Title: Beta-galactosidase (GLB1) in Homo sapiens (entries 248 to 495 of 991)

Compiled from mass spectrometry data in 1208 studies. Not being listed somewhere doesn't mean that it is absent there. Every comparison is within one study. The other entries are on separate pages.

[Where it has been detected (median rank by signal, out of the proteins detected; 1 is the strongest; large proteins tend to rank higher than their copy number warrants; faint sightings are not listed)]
- differentiated neural progenitor cells | rank 1500 of 5900 (1 study)
- SK-MEL-28 cells | rank 1600 of 7000 (2 studies)
- articular cartilage | rank 1200 of 3800 (2 studies, 360 to 2100)
- LP-1 cells | rank 1800 of 8100 (1 study)
- HFF-1 cells (Homo sapiens with Monkeypox virus) | rank 1100 of 3000 (1 study)
- SaOS-2 cells | rank 1600 of 7000 (1 study)
- KGN cells | rank 1300 of 4100 (3 studies, 770 to 1400)
- liver sinusoidal endothelial cells | rank 1600 of 6800 (1 study)
- mobilized peripheral blood CD34+ cells | rank 1800 of 8300 (1 study)
- HPAC cells | rank 1300 of 4100 (2 studies, 1200 to 1400)
- ovarian tumor | rank 1700 of 7300 (3 studies, 1500 to 2000)
- cortical organoids | rank 1400 of 4900 (4 studies, 860 to 1800)
- BT12 cells | rank 970 of 2400 (1 study)
- vertebra | rank 1500 of 5700 (1 study)
- HFFF-TERT fibroblasts (Homo sapiens with Human betaherpesvirus 5) | rank 1700 of 7000 (2 studies, 1400 to 2000)
- astrocytes | rank 1300 of 4000 (3 studies, 630 to 1400)
- MCF-7 cells | rank 1400 of 4600 (31 studies, middle half 1100 to 1800)
- jejunal mucosa | rank 1600 of 6400 (1 study)
- stem cell-derived cerebral organoids | rank 1500 of 5600 (1 study)
- lymphoma cell lines | rank 1900 of 9100 (1 study)
- HFFF2 cells | rank 1700 of 6700 (1 study)
- BJ fibroblasts | rank 1000 of 2500 (1 study)
- HSMM-C3 cells | rank 1300 of 4100 (1 study)
- iPSC-derived astrocytes (Homo sapiens with JC polyomavirus) | rank 1800 of 7600 (1 study)
- lung adenocarcinoma | rank 1400 of 4800 (2 studies, 750 to 2100)
- BPH1 cells | rank 820 of 1600 (1 study)
- THP-1 macrophages | rank 1400 of 4800 (8 studies, middle half 870 to 2300)
- adipose-derived stem cells | rank 1100 of 3100 (1 study)
- Huh7 cells | rank 1700 of 7000 (12 studies, middle half 1300 to 1900)
- bronchial epithelial cells (Homo sapiens with Severe acute respiratory syndrome coronavirus 2) | rank 1500 of 5400 (1 study)
- Huh7 cells (Homo sapiens with Poliovirus) | rank 880 of 1800 (1 study)
- BJ-5ta cells | rank 1700 of 6400 (1 study)
- bone marrow mesenchymal progenitor cells | rank 1200 of 3500 (1 study)
- IMR-90 cells | rank 1800 of 7500 (1 study)
- heart | rank 1100 of 2800 (1 study)
- podocytes | rank 1100 of 2700 (2 studies)
- trophoblast stem cells | rank 1500 of 5200 (2 studies, 1300 to 1800)
- OVSAHO cells | rank 1500 of 5000 (1 study)
- carotid atherosclerotic plaque | rank 1400 of 4400 (1 study)
- UPMM3 cells | rank 1200 of 3200 (1 study)
- lung | rank 1600 of 5300 (6 studies, 1000 to 2700)
- UPMD2 cells | rank 1200 of 3200 (1 study)
- blood platelets | rank 1100 of 2600 (4 studies, 880 to 1300)
- HFFF2 cells (Homo sapiens with Human betaherpesvirus 5) | rank 1800 of 6800 (1 study)
- colon | rank 1400 of 4400 (7 studies, 1300 to 2800)
- adipocytes | rank 1300 of 3700 (2 studies, 580 to 2000)
- low-density neutrophils | rank 1200 of 3200 (1 study)
- 2102Ep cells | rank 1200 of 3200 (1 study)
- RH36 cells | rank 1400 of 4300 (1 study)
- A549 cells (Homo sapiens with Influenza A virus) | rank 2000 of 8600 (3 studies, 1500 to 2400)
- Huh7 cells (Homo sapiens with Zika virus) | rank 920 of 1800 (1 study)
- embryonic stem cells | rank 1800 of 7100 (6 studies, 1400 to 2600)
- lung tumor | rank 1500 of 4700 (5 studies, 980 to 2400)
- U1 cells (Homo sapiens with Human immunodeficiency virus 1) | rank 1800 of 6400 (1 study)
- skin organoid epidermis | rank 1800 of 7100 (1 study)
- HPNE cells | rank 1500 of 4900 (1 study)
- colon goblet cells | rank 1800 of 6800 (1 study)
- AsPC-1 cells | rank 1400 of 4000 (3 studies, 1300 to 2300)
- HMC3 cells | rank 2000 of 8100 (2 studies, 1700 to 2200)
- N/TERT keratinocytes | rank 1500 of 4700 (1 study)
- ovarian clear cell carcinoma cells | rank 1700 of 6100 (1 study)
- CuFi-5 cells | rank 1300 of 3700 (1 study)
- bone marrow | rank 1400 of 3800 (2 studies, 900 to 1800)
- prostate | rank 1100 of 2500 (3 studies, 1100 to 1600)
- seminal vesicle | rank 950 of 1800 (1 study)
- A2780 cells | rank 1900 of 7300 (3 studies, 1900 to 2300)
- NUGC cells | rank 1100 of 2200 (1 study)
- colon mucosa | rank 1400 of 3700 (4 studies, 1100 to 1500)
- OCI-AML2 cells | rank 1600 of 5200 (2 studies, 1500 to 1700)
- blood neutrophils | rank 1400 of 3900 (8 studies, middle half 1200 to 1600)
- bronchial epithelial cells | rank 1500 of 4600 (2 studies, 1300 to 1700)
- HCCLM3 cells | rank 1700 of 5800 (1 study)
- iPSC-derived neuronal cells | rank 2000 of 7600 (1 study)
- induced neurons | rank 1700 of 5900 (5 studies, 830 to 2600)
- PLB-985 cells | rank 1700 of 5900 (1 study)
- prostate cancer cells | rank 2100 of 8400 (2 studies, 1800 to 2300)
- SET-2 cells | rank 1700 of 5900 (1 study)
- telencephalic organoids | rank 1700 of 5900 (1 study)
- SH-SY5Y cells | rank 1900 of 7300 (14 studies, middle half 1400 to 2600)
- NB4 cells | rank 1600 of 4900 (2 studies, 1400 to 1800)
- PC-3 cells | rank 1800 of 6400 (9 studies, middle half 1600 to 2400)
- BT-20 cells | rank 1800 of 6000 (2 studies, 1200 to 2300)
- peripheral blood mononuclear cells | rank 1800 of 6100 (4 studies, 1800 to 2400)
- iPSC-derived skeletal muscle cells | rank 780 of 1200 (1 study)
- iPS cells | rank 1300 of 3400 (5 studies, 1100 to 2600)
- menstrual blood-derived mesenchymal stem cells | rank 820 of 1300 (1 study)
- Huh-7 Lunet cells | rank 1200 of 2700 (1 study)
- skull | rank 1600 of 5100 (1 study)
- HEL92.1.7 cells | rank 1800 of 5800 (1 study)
- induced pluripotent stem cells | rank 2000 of 7300 (17 studies, middle half 1300 to 2600)
- breast tumor | rank 1500 of 4400 (6 studies, 940 to 2900)
- HPAF-II cells | rank 1400 of 3800 (2 studies, 1100 to 1700)
- NT2 cells | rank 1800 of 6100 (2 studies, 1300 to 2300)
- IGROV1 cells | rank 1700 of 5200 (1 study)
- dermal microvascular endothelial cells | rank 1900 of 6700 (2 studies, 1200 to 2600)
- Flp-In 293 cells | rank 2000 of 7700 (1 study)
- neurons | rank 1800 of 5800 (1 study)
- gastric cancer cell lines | rank 2000 of 7500 (1 study)
- OKF6/TERT1 cells | rank 1500 of 4100 (1 study)
- 2-cell embryo | rank 1800 of 6100 (1 study)
- RD cells | rank 2100 of 7700 (2 studies, 2000 to 2100)
- luminal progenitor cells | rank 1800 of 5800 (1 study)
- Kasumi-1 cells | rank 1600 of 4500 (3 studies)
- SiHa cells | rank 890 of 1400 (1 study)
- T24 cells | rank 2100 of 7700 (2 studies, 1600 to 2500)
- K029A cells | rank 1900 of 6600 (1 study)
- 3D intestinal model (Homo sapiens with Entamoeba histolytica) | rank 840 of 1200 (1 study)
- aortic smooth muscle cells | rank 1700 of 5300 (1 study)
- HBEC3-KT cells | rank 1600 of 4600 (1 study)
- glioblastoma cells | rank 1900 of 6400 (5 studies, 590 to 2000)
- trophectoderm stem cells | rank 1300 of 3000 (1 study)
- iPSC-derived cardiomyocyte differentiation culture | rank 1600 of 4400 (1 study)
- CHP-212 cells | rank 1100 of 1900 (1 study)
- left ventricle | rank 2000 of 6700 (2 studies, 1600 to 2300)
- MFM223 and MDA-MB-231 cells | rank 2000 of 6900 (1 study)
- epidermis of skin equivalent | rank 1500 of 3700 (1 study)
- anus | rank 1200 of 2600 (1 study)
- SIG-M5 cells | rank 1900 of 5800 (1 study)
- neural progenitor cells | rank 2100 of 7300 (3 studies, 1800 to 3700)
- brainstem organoids | rank 1300 of 3000 (1 study)
- MOLM-13 cells | rank 1900 of 5800 (3 studies, 1400 to 2100)
- ACH-3P cells | rank 1200 of 2600 (1 study)
- double-positive cells | rank 1900 of 5800 (1 study)
- soleus muscle | rank 1700 of 4700 (2 studies, 1100 to 2300)
- SGBS preadipocytes | rank 1200 of 2600 (1 study)
- QH cells | rank 1500 of 3500 (1 study)
- monocytes | rank 1300 of 2900 (4 studies, 990 to 1700)
- SK-HEP-1 cells | rank 1500 of 3600 (1 study)
- iPSC-derived neural cells | rank 2200 of 8300 (1 study)
- A549 cells (Homo sapiens with Human adenovirus C serotype 5) | rank 1800 of 5600 (1 study)
- trophectoderm-like cells | rank 2300 of 8600 (1 study)
- 92-1 cells | rank 1300 of 2900 (1 study)
- PeTa cells | rank 1500 of 3700 (1 study)
- memory T cells | rank 1800 of 5500 (1 study)
- A549 cells | rank 2000 of 6300 (27 studies, middle half 1500 to 2400)
- KM12 cells | rank 1800 of 5500 (2 studies, 1700 to 2000)
- MEL202 R625G-DEG cells | rank 2200 of 7900 (1 study)
- RPE1 cells | rank 1800 of 5100 (2 studies, 1300 to 2300)
- MV4-11 cells | rank 2000 of 6300 (6 studies, 1400 to 2600)
- OCI cells | rank 1300 of 2600 (1 study)
- HFFF-TERT fibroblasts | rank 2100 of 6900 (2 studies, 1700 to 2400)
- CD4+CCR6+ T cells | rank 1800 of 5000 (1 study)
- HK-2 cells | rank 1700 of 4600 (2 studies, 1500 to 1900)
- cultured cancer cells | rank 2300 of 8300 (1 study)
- sperm | rank 1700 of 4500 (4 studies, 380 to 2400)
- Ishikawa cells | rank 1800 of 5400 (2 studies, 1700 to 1900)
- EOL-1 cells | rank 1900 of 5900 (1 study)
- SNU-423 cells | rank 2000 of 6600 (1 study)
- iPSC-derived cardiac cells | rank 2100 of 6800 (1 study)
- RPTEC/TERT1 cells | rank 1300 of 2700 (1 study)
- subcutaneous adipose tissue | rank 1700 of 4800 (2 studies, 1500 to 2000)
- MIA PaCa-2 cells | rank 2000 of 6100 (9 studies, middle half 1800 to 2500)
- pancreatic tumor | rank 2300 of 8200 (2 studies, 1700 to 2900)
- amniotic fluid cells | rank 1200 of 2200 (2 studies, 1100 to 1300)
- breast | rank 1900 of 5900 (3 studies, 1500 to 2000)
- fibroblasts (Homo sapiens with human cytomegalovirus) | rank 2100 of 6600 (1 study)
- BeWo b30 cells | rank 1600 of 4000 (1 study)
- pancreatic stroma | rank 1900 of 5300 (1 study)
- NBL-S cells | rank 1600 of 3900 (1 study)
- K562 cells | rank 2000 of 6100 (21 studies, middle half 1400 to 2300)
- intermediate monocytes | rank 1600 of 4100 (1 study)
- medulloblastoma | rank 2200 of 7700 (2 studies, 2000 to 2500)
- triple-negative breast cancer cells | rank 1200 of 2300 (1 study)
- prostate tumor orthograft (Homo sapiens with Mus musculus) | rank 1400 of 3000 (1 study)
- exocrine pancreas | rank 2000 of 5800 (2 studies, 1500 to 2400)
- dermal lymphatic endothelial cells | rank 1800 of 4600 (1 study)
- MKL-1 cells (Homo sapiens with Merkel cell polyomavirus) | rank 1600 of 3900 (1 study)
- SKM-1 cells | rank 2000 of 6000 (1 study)
- SW480 cells | rank 2100 of 6900 (7 studies, 910 to 3300)
- OCI-AML5 cells | rank 2000 of 5900 (1 study)
- pancreatic stellate cells | rank 1700 of 4200 (1 study)
- ML-2 cells | rank 2000 of 5800 (1 study)
- naive pluripotent stem cells | rank 1700 of 4300 (1 study)
- HL-60 cells | rank 1900 of 5500 (4 studies, 990 to 3500)
- testis | rank 1600 of 3900 (2 studies, 1200 to 2000)
- melanoma | rank 2200 of 7300 (3 studies, 1100 to 2700)
- LX-2 cells | rank 2200 of 7300 (2 studies, 1900 to 2600)
- thyroid | rank 1200 of 2000 (2 studies)
- SK-N-SH cells (Homo sapiens with Severe acute respiratory syndrome coronavirus 2) | rank 1800 of 4600 (1 study)
- H1792 cells | rank 1400 of 2900 (1 study)
- pancreas | rank 1800 of 4500 (5 studies, 1600 to 2200)
- A549-hACE2 cells | rank 2200 of 6700 (1 study)
- OE19 cells | rank 1500 of 3200 (1 study)
- ME-1 cells | rank 2000 of 5800 (1 study)
- bronchoalveolar lavage fluid | rank 1200 of 2000 (3 studies, 590 to 2400)
- cartilage chondrocytes | rank 1500 of 3100 (1 study)
- 22Rv1 cells | rank 1900 of 5200 (7 studies, 820 to 2900)
- CD34+ bone marrow cells | rank 1700 of 4100 (1 study)
- mammary xenograft tumor (Homo sapiens with Mus musculus) | rank 2400 of 8100 (1 study)
- SUM159PT cells | rank 2000 of 5600 (5 studies, 1000 to 3700)
- MNT-1 cells | rank 2000 of 5800 (2 studies, 1900 to 2200)
- iPSC-derived midbrain dopaminergic neurons | rank 2200 of 6800 (2 studies, 790 to 3700)
- MCF10A cells | rank 2100 of 6300 (7 studies, 1300 to 2800)
- teratoma | rank 1600 of 3400 (1 study)
- WaGa cells (Homo sapiens with Merkel cell polyomavirus) | rank 1700 of 4200 (1 study)
- iris | rank 1400 of 2800 (1 study)
- LS174T cells | rank 1900 of 4700 (2 studies, 1500 to 2200)
- T-REx-293 cells | rank 2300 of 7100 (2 studies, 1100 to 3500)
- HFFF-TERT fibroblasts (Homo sapiens with Vaccinia virus) | rank 2300 of 6900 (2 studies, 2100 to 2500)
- prostate cancer organoids | rank 2300 of 7100 (1 study)
- stratum corneum | rank 1600 of 3500 (1 study)
- bone marrow mesenchymal stem cells | rank 2000 of 5500 (2 studies, 1200 to 2800)
- A-498 cells | rank 2400 of 7400 (1 study)
- hTERT RPE-1 cells | rank 2300 of 7100 (3 studies, 1400 to 2900)
- SW48 cells | rank 1600 of 3400 (1 study)
- colon cancer cells | rank 2200 of 6100 (1 study)
- 786-O cells | rank 1100 of 1600 (1 study)
- OCI-AML3 cells | rank 1800 of 4300 (3 studies, 1700 to 2100)
- BE(2)-C cells | rank 2400 of 7400 (1 study)
- HEK293T cells | rank 2100 of 5700 (36 studies, middle half 1800 to 2500)
- renal proximal tubular epithelial cells | rank 2400 of 7500 (1 study)
- RPMI-8226 cells | rank 2200 of 6200 (2 studies, 1900 to 2400)
- MDA-MB-231 cells | rank 1800 of 4100 (29 studies, middle half 1200 to 2100)
- THP-1 cells (Homo sapiens with Mycobacterium marinum) | rank 1500 of 3100 (1 study)
- bone marrow leukemic blasts | rank 1300 of 2200 (1 study)
- medulloblastoma tumor | rank 2600 of 8300 (1 study)
- A549 cells (Homo sapiens with Influenza B virus) | rank 2100 of 5300 (1 study)
- ovary | rank 1700 of 3600 (2 studies, 1100 to 2300)
- synovial membrane | rank 2400 of 7000 (1 study)
- PEO1 cells | rank 2200 of 6300 (1 study)
- LPS141 cells | rank 2300 of 6600 (1 study)
- A549-hACE2 cells (Homo sapiens with Severe acute respiratory syndrome coronavirus 2) | rank 2300 of 6700 (1 study)
- keratinocytes | rank 1800 of 3900 (4 studies, 1500 to 2200)
- H9 embryonic stem cells | rank 1900 of 4600 (1 study)
- blastocyst | rank 2200 of 5800 (1 study)
- 293T cells (Homo sapiens with Severe acute respiratory syndrome coronavirus 2) | rank 2500 of 7600 (1 study)
- carotid artery | rank 1300 of 2200 (1 study)
- THP-1 macrophages (Homo sapiens with Vaccinia virus) | rank 2400 of 7200 (1 study)
- renal proximal tubular epithelial cells (Homo sapiens with BK polyomavirus) | rank 2500 of 7500 (1 study)
- OPM-2 cells | rank 2600 of 8100 (1 study)
- GAMG cells | rank 2400 of 7000 (2 studies, 1600 to 3200)
- A375 cells | rank 2200 of 6000 (12 studies, middle half 2100 to 3100)
- MKN cells | rank 1400 of 2200 (1 study)
- urinary bladder | rank 2000 of 4600 (1 study)
- SK-MEL-239 cells | rank 2000 of 4700 (1 study)
- MOLT-4 cells | rank 2300 of 6100 (1 study)
- Merkel cell carcinoma xenograft tumor (Homo sapiens with Mus musculus) | rank 3000 of 11000 (1 study)
- HEK293A cells | rank 1900 of 4400 (1 study)
- LN-229 cells | rank 1600 of 2900 (1 study)
- Huh1 cells | rank 2200 of 5900 (2 studies, 1900 to 2500)
- JJN-3 cells | rank 2700 of 8400 (1 study)
- A1847 cells | rank 1900 of 4400 (1 study)
- BEAS-2B cells | rank 2100 of 5100 (2 studies, 1600 to 2600)
- U2OS cells | rank 2400 of 6500 (14 studies, middle half 1900 to 3200)
- AC16 cells | rank 2400 of 6500 (2 studies, 2100 to 2700)
- BxPC-3 cells | rank 1700 of 3400 (2 studies)
- head and neck squamous cell carcinoma tumor | rank 2800 of 9200 (1 study)
- A673 cells | rank 2300 of 5900 (2 studies, 2000 to 2500)